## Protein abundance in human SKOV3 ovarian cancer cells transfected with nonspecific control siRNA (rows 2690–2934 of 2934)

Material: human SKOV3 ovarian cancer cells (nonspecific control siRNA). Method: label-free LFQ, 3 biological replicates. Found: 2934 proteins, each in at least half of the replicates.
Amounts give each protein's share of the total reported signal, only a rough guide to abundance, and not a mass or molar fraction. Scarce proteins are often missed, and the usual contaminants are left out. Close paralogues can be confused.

| rank | gene | protein | amount (ppm) | seen in |
| --- | --- | --- | --- | --- |
| 2690 | MAP3K20 | Mitogen-activated protein kinase kinase kinase 20 | 10 | 2/3 |
| 2691 | DDAH1 | N(G),N(G)-dimethylarginine dimethylaminohydrolase 1 | 10 | 2/3 |
| 2692 | TAMM41 | Phosphatidate cytidylyltransferase, mitochondrial | 10 | 2/3 |
| 2693 | PTPRF | Receptor-type tyrosine-protein phosphatase F | 10 | 3/3 |
| 2694 | FPGS | Folylpolyglutamate synthase, mitochondrial | 10 | 3/3 |
| 2695 | HDAC4 | Histone deacetylase 4 | 10 | 3/3 |
| 2696 | GPATCH8 | G patch domain-containing protein 8 | 10 | 2/3 |
| 2697 | DPF2 | Zinc finger protein ubi-d4 | 10 | 2/3 |
| 2698 | SPNS1 | Protein spinster homolog 1 | 10 | 3/3 |
| 2699 | XRN1 | 5'-3' exoribonuclease 1 | 10 | 3/3 |
| 2700 | UBE2H | Ubiquitin-conjugating enzyme E2 H | 10 | 3/3 |
| 2701 | GGA2 | ADP-ribosylation factor-binding protein GGA2 | 10 | 2/3 |
| 2702 | TAOK3 | Serine/threonine-protein kinase TAO3 | 10 | 2/3 |
| 2703 | GPRC5C | G-protein coupled receptor family C group 5 member C | 10 | 3/3 |
| 2704 | RAB12 | Ras-related protein Rab-12 | 10 | 2/3 |
| 2705 | LACTB | Serine beta-lactamase-like protein LACTB, mitochondrial | 9.9 | 2/3 |
| 2706 | BET1L | BET1-like protein | 9.9 | 2/3 |
| 2707 | NOL6 | Nucleolar protein 6 | 9.9 | 2/3 |
| 2708 | PEX3 | Peroxisomal biogenesis factor 3 | 9.9 | 3/3 |
| 2709 | HARS2 | Histidine--tRNA ligase, mitochondrial | 9.9 | 2/3 |
| 2710 | RBMS2 | RNA-binding motif, single-stranded-interacting protein 2 | 9.8 | 3/3 |
| 2711 | CST3 | Cystatin-C | 9.8 | 2/3 |
| 2712 | UPF2 | Regulator of nonsense transcripts 2 | 9.8 | 3/3 |
| 2713 | AVEN | Cell death regulator Aven | 9.8 | 3/3 |
| 2714 | GOLPH3 | Golgi phosphoprotein 3 | 9.8 | 2/3 |
| 2715 | ARMC8 | Armadillo repeat-containing protein 8 | 9.7 | 3/3 |
| 2716 | YY1 | Transcriptional repressor protein YY1 | 9.7 | 2/3 |
| 2717 | CEBPB | CCAAT/enhancer-binding protein beta | 9.6 | 2/3 |
| 2718 | WDR43 | WD repeat-containing protein 43 | 9.6 | 2/3 |
| 2719 | SCYL2 | SCY1-like protein 2 | 9.6 | 3/3 |
| 2720 | BIRC6 | Dual E2 ubiquitin-conjugating enzyme/E3 ubiquitin-protein ligase BIRC6 | 9.6 | 2/3 |
| 2721 | BAZ2A | Bromodomain adjacent to zinc finger domain protein 2A | 9.6 | 3/3 |
| 2722 | LMF2 | Lipase maturation factor 2 | 9.5 | 2/3 |
| 2723 | HOMER3 | Homer protein homolog 3 | 9.5 | 2/3 |
| 2724 | CTNNBL1 | Beta-catenin-like protein 1 | 9.5 | 2/3 |
| 2725 | MGAT2 | Alpha-1,6-mannosyl-glycoprotein 2-beta-N-acetylglucosaminyltransferase | 9.5 | 3/3 |
| 2726 | NSUN4 | 5-cytosine rRNA methyltransferase NSUN4 | 9.5 | 2/3 |
| 2727 | CLYBL | Citramalyl-CoA lyase, mitochondrial | 9.5 | 3/3 |
| 2728 | RPE | Ribulose-phosphate 3-epimerase | 9.5 | 2/3 |
| 2729 | EXOC6B | Exocyst complex component 6B | 9.5 | 2/3 |
| 2730 | ARID1A | AT-rich interactive domain-containing protein 1A | 9.5 | 3/3 |
| 2731 | DEPTOR | DEP domain-containing mTOR-interacting protein | 9.4 | 2/3 |
| 2732 | NUP58 | Nucleoporin p58/p45 | 9.4 | 2/3 |
| 2733 | CROCC | Rootletin | 9.4 | 2/3 |
| 2734 | ARMC6 | Armadillo repeat-containing protein 6 | 9.4 | 2/3 |
| 2735 | ABLIM1 | Actin-binding LIM protein 1 | 9.4 | 3/3 |
| 2736 | DCTD | Deoxycytidylate deaminase | 9.4 | 2/3 |
| 2737 | ATE1 | Arginyl-tRNA--protein transferase 1 | 9.3 | 3/3 |
| 2738 | PHF6 | PHD finger protein 6 | 9.3 | 2/3 |
| 2739 | ZC3HAV1 | Zinc finger CCCH-type antiviral protein 1 | 9.3 | 2/3 |
| 2740 | ACTR10 | Actin-related protein 10 | 9.3 | 3/3 |
| 2741 | MARK2 | Serine/threonine-protein kinase MARK2 | 9.2 | 2/3 |
| 2742 | ADNP | Activity-dependent neuroprotector homeobox protein | 9.2 | 3/3 |
| 2743 | WARS2 | Tryptophan--tRNA ligase, mitochondrial | 9.1 | 3/3 |
| 2744 | FAM8A1 | Protein FAM8A1 | 9.1 | 2/3 |
| 2745 | ZFAND5 | AN1-type zinc finger protein 5 | 9.1 | 2/3 |
| 2746 | CAMK2G/CAMK2B | Calcium/calmodulin-dependent protein kinase type II subunit gamma | 9.1 | 2/3 |
| 2747 | NOC3L | Nucleolar complex protein 3 homolog | 9.1 | 2/3 |
| 2748 | CASP3 | Caspase-3 | 9 | 2/3 |
| 2749 | TOX2/TOX3/TOX4 | TOX high mobility group box family member 2 | 9 | 3/3 |
| 2750 | TSPAN14 | Tetraspanin-14 | 9 | 2/3 |
| 2751 | MRPS21 | Small ribosomal subunit protein bS21m | 8.9 | 3/3 |
| 2752 | GALNT2 | Polypeptide N-acetylgalactosaminyltransferase 2 | 8.9 | 2/3 |
| 2753 | PLEKHG3 | Pleckstrin homology domain-containing family G member 3 | 8.9 | 2/3 |
| 2754 | CHAMP1 | Chromosome alignment-maintaining phosphoprotein 1 | 8.8 | 2/3 |
| 2755 | DDX27 | Probable ATP-dependent RNA helicase DDX27 | 8.8 | 2/3 |
| 2756 | SRM | Spermidine synthase | 8.8 | 2/3 |
| 2757 | ZFC3H1 | Zinc finger C3H1 domain-containing protein | 8.8 | 2/3 |
| 2758 | ATP6V1D | V-type proton ATPase subunit D | 8.8 | 2/3 |
| 2759 | TP53RK | EKC/KEOPS complex subunit TP53RK | 8.8 | 2/3 |
| 2760 | B3GLCT | Beta-1,3-glucosyltransferase | 8.7 | 2/3 |
| 2761 | VPS25 | Vacuolar protein-sorting-associated protein 25 | 8.7 | 3/3 |
| 2762 | ACP2 | Lysosomal acid phosphatase | 8.7 | 2/3 |
| 2763 | TCF25 | Ribosome quality control complex subunit TCF25 | 8.7 | 2/3 |
| 2764 | SMAP1 | Stromal membrane-associated protein 1 | 8.7 | 2/3 |
| 2765 | PARS2 | Probable proline--tRNA ligase, mitochondrial | 8.6 | 2/3 |
| 2766 | RTF1 | RNA polymerase-associated protein RTF1 homolog | 8.6 | 2/3 |
| 2767 | TRIM65 | E3 ubiquitin-protein ligase TRIM65 | 8.6 | 2/3 |
| 2768 | INPP4B | Inositol polyphosphate 4-phosphatase type II | 8.6 | 3/3 |
| 2769 | NFIX | Nuclear factor 1 X-type | 8.6 | 2/3 |
| 2770 | TMEM201 | Transmembrane protein 201 | 8.5 | 3/3 |
| 2771 | TBRG4 | FAST kinase domain-containing protein 4 | 8.5 | 3/3 |
| 2772 | PTER | N-acetyltaurine hydrolase | 8.5 | 2/3 |
| 2773 | BRD4 | Bromodomain-containing protein 4 | 8.5 | 2/3 |
| 2774 | MTIF2 | Translation initiation factor IF-2, mitochondrial | 8.5 | 2/3 |
| 2775 | CMTR1 | Cap-specific mRNA (nucleoside-2'-O-)-methyltransferase 1 | 8.5 | 2/3 |
| 2776 | ZMYND8 | MYND-type zinc finger-containing chromatin reader ZMYND8 | 8.4 | 3/3 |
| 2777 | ZNFX1 | NFX1-type zinc finger-containing protein 1 | 8.4 | 3/3 |
| 2778 | INTS6 | Integrator complex subunit 6 | 8.3 | 3/3 |
| 2779 | NUBP1 | Cytosolic Fe-S cluster assembly factor NUBP1 | 8.3 | 2/3 |
| 2780 | VIRMA | Protein virilizer homolog | 8.3 | 2/3 |
| 2781 | MTMR9 | Myotubularin-related protein 9 | 8.2 | 2/3 |
| 2782 | RALGAPB | Ral GTPase-activating protein subunit beta | 8.2 | 3/3 |
| 2783 | NUP50 | Nuclear pore complex protein Nup50 | 8.2 | 2/3 |
| 2784 | VPS16 | Vacuolar protein sorting-associated protein 16 homolog | 8.1 | 2/3 |
| 2785 | MRPS9 | Small ribosomal subunit protein uS9m | 8.1 | 2/3 |
| 2786 | TRMT1 | tRNA (guanine(26)-N(2))-dimethyltransferase | 8.1 | 2/3 |
| 2787 | ALDH3B1/ALDH3B2 | Aldehyde dehydrogenase family 3 member B1 | 8 | 3/3 |
| 2788 | PPP4R3A | Serine/threonine-protein phosphatase 4 regulatory subunit 3A | 8 | 3/3 |
| 2789 | CASKIN2 | Caskin-2 | 8 | 2/3 |
| 2790 | RICTOR | Rapamycin-insensitive companion of mTOR | 7.9 | 3/3 |
| 2791 | TACC2 | Transforming acidic coiled-coil-containing protein 2 | 7.9 | 3/3 |
| 2792 | MRPL41 | Large ribosomal subunit protein mL41 | 7.9 | 2/3 |
| 2793 | MAP3K7 | Mitogen-activated protein kinase kinase kinase 7 | 7.9 | 3/3 |
| 2794 | IKBKB | Inhibitor of nuclear factor kappa-B kinase subunit beta | 7.9 | 2/3 |
| 2795 | TMLHE | Trimethyllysine dioxygenase, mitochondrial | 7.8 | 3/3 |
| 2796 | MIDEAS | Mitotic deacetylase-associated SANT domain protein | 7.8 | 3/3 |
| 2797 | GATAD2B | Transcriptional repressor p66-beta | 7.8 | 2/3 |
| 2798 | FAM234A | Protein FAM234A | 7.8 | 2/3 |
| 2799 | MAFF | Transcription factor MafF | 7.8 | 2/3 |
| 2800 | COA6 | Cytochrome c oxidase assembly factor 6 homolog | 7.8 | 3/3 |
| 2801 | TIMM10 | Mitochondrial import inner membrane translocase subunit Tim10 | 7.7 | 2/3 |
| 2802 | RBM12B | RNA-binding protein 12B | 7.7 | 3/3 |
| 2803 | NFX1 | Transcriptional repressor NF-X1 | 7.7 | 2/3 |
| 2804 | LIG1 | DNA ligase 1 | 7.6 | 2/3 |
| 2805 | SEC24A | Protein transport protein Sec24A | 7.6 | 2/3 |
| 2806 | PHF2 | Lysine-specific demethylase PHF2 | 7.6 | 2/3 |
| 2807 | CDK9 | Cyclin-dependent kinase 9 | 7.6 | 2/3 |
| 2808 | TMTC3 | Protein O-mannosyl-transferase TMTC3 | 7.6 | 2/3 |
| 2809 | ARAF | Serine/threonine-protein kinase A-Raf | 7.5 | 3/3 |
| 2810 | MED12 | Mediator of RNA polymerase II transcription subunit 12 | 7.5 | 2/3 |
| 2811 | CCNK | Cyclin-K | 7.5 | 2/3 |
| 2812 | SPEN | Msx2-interacting protein | 7.4 | 2/3 |
| 2813 | IREB2 | Iron-responsive element-binding protein 2 | 7.4 | 3/3 |
| 2814 | RIF1 | Telomere-associated protein RIF1 | 7.4 | 2/3 |
| 2815 | CTR9 | RNA polymerase-associated protein CTR9 homolog | 7.4 | 2/3 |
| 2816 | LONP2 | Lon protease homolog 2, peroxisomal | 7.4 | 3/3 |
| 2817 | ECHDC3 | Enoyl-CoA hydratase domain-containing protein 3, mitochondrial | 7.4 | 2/3 |
| 2818 | SPIRE1 | Protein spire homolog 1 | 7.3 | 3/3 |
| 2819 | STING1 | Stimulator of interferon genes protein | 7.3 | 2/3 |
| 2820 | DHRS4 | Dehydrogenase/reductase SDR family member 4 | 7.3 | 2/3 |
| 2821 | SNX17 | Sorting nexin-17 | 7.3 | 2/3 |
| 2822 | SLC2A13 | Proton myo-inositol cotransporter | 7.3 | 2/3 |
| 2823 | ISY1 | Pre-mRNA-splicing factor ISY1 homolog | 7.3 | 2/3 |
| 2824 | ATPAF2 | ATP synthase mitochondrial F1 complex assembly factor 2 | 7.3 | 2/3 |
| 2825 | H6PD | GDH/6PGL endoplasmic bifunctional protein | 7.3 | 2/3 |
| 2826 | TBCB | Tubulin-folding cofactor B | 7.2 | 2/3 |
| 2827 | CMAS | N-acylneuraminate cytidylyltransferase | 7.2 | 2/3 |
| 2828 | YTHDC2 | 3'-5' RNA helicase YTHDC2 | 7.2 | 3/3 |
| 2829 | ADA | Adenosine deaminase | 7.2 | 2/3 |
| 2830 | HTRA2 | Serine protease HTRA2, mitochondrial | 7.1 | 2/3 |
| 2831 | USP34 | Ubiquitin carboxyl-terminal hydrolase 34 | 7.1 | 2/3 |
| 2832 | STAM2 | Signal transducing adapter molecule 2 | 7 | 2/3 |
| 2833 | TPCN1 | Two pore channel protein 1 | 6.9 | 3/3 |
| 2834 | STAT2 | Signal transducer and activator of transcription 2 | 6.9 | 2/3 |
| 2835 | VTI1B | Vesicle transport through interaction with t-SNAREs homolog 1B | 6.9 | 2/3 |
| 2836 | CBR3 | Carbonyl reductase [NADPH] 3 | 6.9 | 2/3 |
| 2837 | TBC1D24 | TBC1 domain family member 24 | 6.9 | 2/3 |
| 2838 | SMARCA1 | SWI/SNF-related matrix-associated actin-dependent regulator of chromatin subfamily A member 1 | 6.9 | 2/3 |
| 2839 | COMMD5 | COMM domain-containing protein 5 | 6.9 | 2/3 |
| 2840 | MAN1B1 | Endoplasmic reticulum mannosyl-oligosaccharide 1,2-alpha-mannosidase | 6.9 | 2/3 |
| 2841 | VPS26C | Vacuolar protein sorting-associated protein 26C | 6.9 | 3/3 |
| 2842 | MRPL27 | Large ribosomal subunit protein bL27m | 6.8 | 2/3 |
| 2843 | RNF214 | RING finger protein 214 | 6.8 | 2/3 |
| 2844 | LRPAP1 | Alpha-2-macroglobulin receptor-associated protein | 6.8 | 2/3 |
| 2845 | MSRA | Mitochondrial peptide methionine sulfoxide reductase | 6.7 | 2/3 |
| 2846 | XAB2 | Pre-mRNA-splicing factor SYF1 | 6.7 | 2/3 |
| 2847 | LRSAM1 | E3 ubiquitin-protein ligase LRSAM1 | 6.6 | 2/3 |
| 2848 | AAGAB | Alpha- and gamma-adaptin-binding protein p34 | 6.5 | 2/3 |
| 2849 | RPRD2 | Regulation of nuclear pre-mRNA domain-containing protein 2 | 6.5 | 2/3 |
| 2850 | ITPR2 | Inositol 1,4,5-trisphosphate-gated calcium channel ITPR2 | 6.4 | 2/3 |
| 2851 | GOLM2 | Protein GOLM2 | 6.4 | 2/3 |
| 2852 | TOM1L1 | TOM1-like protein 1 | 6.4 | 2/3 |
| 2853 | PIGU | GPI-anchor transamidase component PIGU | 6.4 | 2/3 |
| 2854 | OTUD6B | Deubiquitinase OTUD6B | 6.4 | 2/3 |
| 2855 | PRMT3 | Protein arginine N-methyltransferase 3 | 6.4 | 2/3 |
| 2856 | RFC1 | Replication factor C subunit 1 | 6.4 | 3/3 |
| 2857 | IRF2BP1 | Interferon regulatory factor 2-binding protein 1 | 6.3 | 2/3 |
| 2858 | CDK12 | Cyclin-dependent kinase 12 | 6.3 | 2/3 |
| 2859 | CYP51A1 | Lanosterol 14-alpha demethylase | 6.2 | 2/3 |
| 2860 | RAI1 | Retinoic acid-induced protein 1 | 6.2 | 2/3 |
| 2861 | FOSL1 | Fos-related antigen 1 | 6.1 | 2/3 |
| 2862 | CD276 | CD276 antigen | 6.1 | 2/3 |
| 2863 | TRIP4 | Activating signal cointegrator 1 | 6.1 | 2/3 |
| 2864 | EXOSC9 | Exosome complex component RRP45 | 6 | 3/3 |
| 2865 | USP8 | Ubiquitin carboxyl-terminal hydrolase 8 | 6 | 2/3 |
| 2866 | KPNA1 | Importin subunit alpha-5 | 5.9 | 2/3 |
| 2867 | CEP170B | Centrosomal protein of 170 kDa protein B | 5.8 | 3/3 |
| 2868 | KIAA1217 | Sickle tail protein homolog | 5.8 | 2/3 |
| 2869 | PKD2 | Polycystin-2 | 5.8 | 2/3 |
| 2870 | ATG16L1 | Autophagy-related protein 16-1 | 5.8 | 2/3 |
| 2871 | FCSK | L-fucose kinase | 5.8 | 2/3 |
| 2872 | TSEN15 | tRNA-splicing endonuclease subunit Sen15 | 5.7 | 2/3 |
| 2873 | PKN1 | Serine/threonine-protein kinase N1 | 5.7 | 2/3 |
| 2874 | CELF1 | CUGBP Elav-like family member 1 | 5.6 | 2/3 |
| 2875 | GEMIN5 | Gem-associated protein 5 | 5.6 | 2/3 |
| 2876 | RAPH1 | Ras-associated and pleckstrin homology domains-containing protein 1 | 5.6 | 2/3 |
| 2877 | DIP2A | Disco-interacting protein 2 homolog A | 5.6 | 3/3 |
| 2878 | CTDP1 | RNA polymerase II subunit A C-terminal domain phosphatase | 5.6 | 2/3 |
| 2879 | CREBBP | CREB-binding protein | 5.6 | 2/3 |
| 2880 | CSNK1D/CSNK1E | Casein kinase I isoform delta | 5.6 | 2/3 |
| 2881 | ARID4B | AT-rich interactive domain-containing protein 4B | 5.5 | 3/3 |
| 2882 | NFKBIE | NF-kappa-B inhibitor epsilon | 5.4 | 2/3 |
| 2883 | PSMB9 | Proteasome subunit beta type-9 | 5.4 | 2/3 |
| 2884 | PAM16 | Mitochondrial import inner membrane translocase subunit TIM16 | 5.3 | 3/3 |
| 2885 | SMARCB1 | SWI/SNF-related matrix-associated actin-dependent regulator of chromatin subfamily B member 1 | 5.2 | 2/3 |
| 2886 | ZNG1B/ZNG1A/ZNG1E/… | Zinc-regulated GTPase metalloprotein activator 1B | 5.2 | 2/3 |
| 2887 | TENT4B | Terminal nucleotidyltransferase 4B | 5.1 | 2/3 |
| 2888 | TGOLN2 | Trans-Golgi network integral membrane protein 2 | 5.1 | 3/3 |
| 2889 | BLOC1S5 | Biogenesis of lysosome-related organelles complex 1 subunit 5 | 5.1 | 2/3 |
| 2890 | UBR5 | E3 ubiquitin-protein ligase UBR5 | 5.1 | 2/3 |
| 2891 | POLR2J3/POLR2J2/POLR2J | DNA-directed RNA polymerase II subunit RPB11-b2 | 5 | 2/3 |
| 2892 | TRABD | TraB domain-containing protein | 5 | 2/3 |
| 2893 | MYO9B | Unconventional myosin-IXb | 5 | 2/3 |
| 2894 | ATG4B | Cysteine protease ATG4B | 5 | 2/3 |
| 2895 | METTL14 | N(6)-adenosine-methyltransferase non-catalytic subunit METTL14 | 5 | 2/3 |
| 2896 | PDPK1/PDPK2P | 3-phosphoinositide-dependent protein kinase 1 | 5 | 2/3 |
| 2897 | MLKL | Mixed lineage kinase domain-like protein | 4.9 | 2/3 |
| 2898 | SNIP1 | Smad nuclear-interacting protein 1 | 4.9 | 2/3 |
| 2899 | GPN1 | GPN-loop GTPase 1 | 4.8 | 2/3 |
| 2900 | RB1 | Retinoblastoma-associated protein | 4.8 | 2/3 |
| 2901 | RBL2 | Retinoblastoma-like protein 2 | 4.8 | 2/3 |
| 2902 | PIK3C2A | Phosphatidylinositol 4-phosphate 3-kinase C2 domain-containing subunit alpha | 4.8 | 2/3 |
| 2903 | HPF1 | Histone PARylation factor 1 | 4.7 | 2/3 |
| 2904 | NBN | Nibrin | 4.7 | 2/3 |
| 2905 | ARHGAP5 | Rho GTPase-activating protein 5 | 4.6 | 2/3 |
| 2906 | COX7A2L | Cytochrome c oxidase subunit 7A2-like, mitochondrial | 4.6 | 2/3 |
| 2907 | DOCK5 | Dedicator of cytokinesis protein 5 | 4.5 | 2/3 |
| 2908 | POLR2M | DNA-directed RNA polymerase II subunit GRINL1A | 4.5 | 2/3 |
| 2909 | ZC3H7B | Zinc finger CCCH domain-containing protein 7B | 4.3 | 2/3 |
| 2910 | POU2F1/POU2F3/POU2F2 | POU domain, class 2, transcription factor 1 | 4.3 | 2/3 |
| 2911 | IMP3 | U3 small nucleolar ribonucleoprotein protein IMP3 | 4.3 | 2/3 |
| 2912 | TMEM65 | Transmembrane protein 65 | 4.2 | 2/3 |
| 2913 | XXYLT1 | Xyloside xylosyltransferase 1 | 4.2 | 2/3 |
| 2914 | BET1 | BET1 homolog | 4.2 | 2/3 |
| 2915 | THOC6 | THO complex subunit 6 | 4.2 | 2/3 |
| 2916 | SNRNP27 | U4/U6.U5 small nuclear ribonucleoprotein 27 kDa protein | 4.2 | 3/3 |
| 2917 | ZNF622 | Cytoplasmic 60S subunit biogenesis factor ZNF622 | 4.1 | 2/3 |
| 2918 | UNC93B1 | Protein unc-93 homolog B1 | 4 | 2/3 |
| 2919 | TSC2 | Tuberin | 3.9 | 2/3 |
| 2920 | MYEF2 | Myelin expression factor 2 | 3.8 | 2/3 |
| 2921 | VPS51 | Vacuolar protein sorting-associated protein 51 homolog | 3.8 | 2/3 |
| 2922 | RANBP10 | Ran-binding protein 10 | 3.7 | 2/3 |
| 2923 | SBF1 | Myotubularin-related protein 5 | 3.7 | 2/3 |
| 2924 | NDRG4 | Protein NDRG4 | 3.6 | 2/3 |
| 2925 | NUDT15 | Nucleotide triphosphate diphosphatase NUDT15 | 3.6 | 2/3 |
| 2926 | UTP15 | U3 small nucleolar RNA-associated protein 15 homolog | 3.4 | 2/3 |
| 2927 | DOCK9 | Dedicator of cytokinesis protein 9 | 3.3 | 2/3 |
| 2928 | SUMO1 | Small ubiquitin-related modifier 1 | 3.2 | 2/3 |
| 2929 | GATAD2A | Transcriptional repressor p66-alpha | 3.1 | 2/3 |
| 2930 | DHRS7B | Dehydrogenase/reductase SDR family member 7B | 3 | 2/3 |
| 2931 | TLK1 | Serine/threonine-protein kinase tousled-like 1 | 3 | 2/3 |
| 2932 | IBA57 | Iron-sulfur cluster assembly factor IBA57, mitochondrial | 3 | 2/3 |
| 2933 | CTTNBP2NL | CTTNBP2 N-terminal-like protein | 2.6 | 2/3 |
| 2934 | SENP3 | Sentrin-specific protease 3 | 2.4 | 2/3 |